**DPYSL3, DPYSL3 protein in Bos taurus**

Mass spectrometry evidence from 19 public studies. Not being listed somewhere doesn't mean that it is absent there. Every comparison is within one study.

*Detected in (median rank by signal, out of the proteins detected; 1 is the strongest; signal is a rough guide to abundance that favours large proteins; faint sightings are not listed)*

• arcuate nucleus; no. 39 of 4300 (1 study)
• granulosa cells; no. 140 of 4100 (1 study)
• corpus luteum; no. 130 of 1700 (1 study)
• anterior pituitary; no. 240 of 3800 (1 study)
• testis; no. 290 of 4400 (1 study)
• cerebral cortex; no. 170 of 1200 (1 study)
• endometrial epithelial cells; no. 250 of 1700 (1 study)
• kidney; no. 530 of 5200 (1 study)
• myoblasts; no. 600 of 4800 (1 study)
• rumen epithelium; no. 500 of 3000 (1 study)
• vitreous humor; no. 340 of 1200 (1 study)
• submandibular gland; no. 690 of 3100 (1 study)
• skeletal muscle; no. 380 of 940 (1 study)
• blastocyst; no. 1400 of 2300 (1 study)

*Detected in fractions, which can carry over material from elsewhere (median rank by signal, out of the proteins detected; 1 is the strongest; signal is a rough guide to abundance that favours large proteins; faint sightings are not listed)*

• endometrium, decellularized extracellular matrix; no. 65 of 1900 (1 study)
• ovarian cortex, decellularized extracellular matrix; no. 80 of 1900 (1 study)
• ovarian medulla, decellularized extracellular matrix; no. 96 of 2200 (1 study)
• oviduct, decellularized extracellular matrix; no. 110 of 2500 (1 study)
• rod outer segments, membranes; no. 150 of 2900 (1 study)
• bone, guanidine HCl extract; no. 140 of 620 (1 study)
• uterine fluid, extracellular vesicles; no. 410 of 1600 (2 studies, 300 to 530)

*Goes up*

• estrous cycle day >18 vs day 13-17 (regression), in corpus luteum of German Fleckvieh dairy cows: 1.9× (n=8)
• conventional differentiation medium vs undifferentiated myoblasts in myoblast medium, in primary bovine myoblast lines derived from skeletal muscle and expanded in culture: 1.6× (n=2)